**Histidine biosynthesis bifunctional protein HisIE (hisI) in Escherichia coli**

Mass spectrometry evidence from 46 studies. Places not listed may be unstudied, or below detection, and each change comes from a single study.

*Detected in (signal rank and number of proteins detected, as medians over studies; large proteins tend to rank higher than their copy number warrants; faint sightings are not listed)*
- cultured cells (Escherichia coli with Eggerthella lenta) | #320 of 1300 (1 study)
- cultured cells (Escherichia coli with Piromyces finnis) | #670 of 1600 (1 study)
- cultured cells | #730 of 1800 (38 studies, middle half 610 to 1100)
- biofilm | #1100 of 2100 (2 studies, 960 to 1100)
- cultured cells (Escherichia coli with Escherichia phage hildybeyeler) | #1300 of 2400 (1 study)
- biofilm (Proteus mirabilis with Escherichia coli) | #2500 of 5300 (1 study)
- cultured cells (Escherichia coli with Escherichia virus T7) | #1800 of 2700 (1 study)
- biofilm (Proteus mirabilis with Escherichia coli with Enterococcus faecalis) | #2900 of 5700 (1 study)

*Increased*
- norvaline added vs no addition, editing-deficient IleRS with clpB deletion, in Escherichia coli K-12 cells: 1.7x (n=4)
- norvaline added vs no addition, editing-deficient IleRS, in Escherichia coli K-12 cells: 2.3x (n=4)
- hfq deletion vs wild type, in Escherichia coli K-12 MG1655 cells grown in Gutnick minimal medium and nitrogen-starved for 24 h: 1.4x (n=3)

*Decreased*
- exponential phase vs lag phase, in Escherichia coli K-12 DH5α cells grown in M9LB medium: 1.5x (n=3)
- exponential phase vs lag phase, in OOPS interphase (protein-RNA adducts) from UV-cross-linked Escherichia coli K-12 DH5α cells grown in M9LB medium: 1.4x (n=3)
- sdsR deletion vs wild type, in Escherichia coli K-12 MG1655 cells grown in Gutnick minimal medium and nitrogen-starved for 24 h: 1.5x (n=3)
- nitroxoline-resistant mutant M10 vs wild type, in Escherichia coli ATCC 25922 grown to early stationary phase in Mueller-Hinton broth: 2.2x (n=4)
- lon E240K suppressor vs rnpA49 parent, both at 30 C, in Escherichia coli K-12 MG1655 cultures: 1.9x (n=2)
- lon E240K suppressor vs rnpA49 parent, both at 40 C, in Escherichia coli K-12 MG1655 cultures: 2.1x (n=2)
- 5x rnpA49 amplification vs rnpA49 parent, both at 30 C, in Escherichia coli K-12 MG1655 cultures: 3.3x (n=2)
- 5x rnpA49 amplification vs rnpA49 parent, both at 40 C, in Escherichia coli K-12 MG1655 cultures: 2.4x (n=2)
- glucose plus casamino acids vs glucose only, wild type, in Escherichia coli BW25113 cells grown in M9 minimal medium: 3.4x (n=3)
- glucose plus casamino acids vs glucose only, argR deletion, in Escherichia coli BW25113 cells grown in M9 minimal medium: 1.9x (n=3)
- glucose plus casamino acids vs glucose only, strain LY177, in Escherichia coli cells grown in M9 minimal medium: 2.4x (n=3)
- stationary phase (22 h) vs exponential phase (3 h), in Escherichia coli BLR(DE3) cells grown in Luria Bertani broth: 5.4x (n=5)

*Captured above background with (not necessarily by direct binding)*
- PL4 probe enrichment vs DMSO, in probe-labelled proteins enriched from live Escherichia coli K12 ΔpdxJ cells: 3.6x (n=3)
- PL5 probe enrichment vs DMSO, in probe-labelled proteins enriched from live Escherichia coli K12 ΔpdxJ cells: 6.3x (n=3)
- PL7 probe enrichment vs DMSO, in probe-labelled proteins enriched from live Escherichia coli K12 ΔpdxJ cells: 7.1x (n=3)
- PL8 probe enrichment vs DMSO, in probe-labelled proteins enriched from live Escherichia coli K12 ΔpdxJ cells: 12x (n=3)
- PL10 probe enrichment vs DMSO, in probe-labelled proteins enriched from live Escherichia coli K12 ΔpdxJ cells: 11x (n=3)
- DXPS-ABP 1 adduct pull-down vs biotin control, in pull-downs from Escherichia coli MG1655 lysate with immobilized DXPS-ABP 1 adducts: 2.8x (n=3, technical repeats)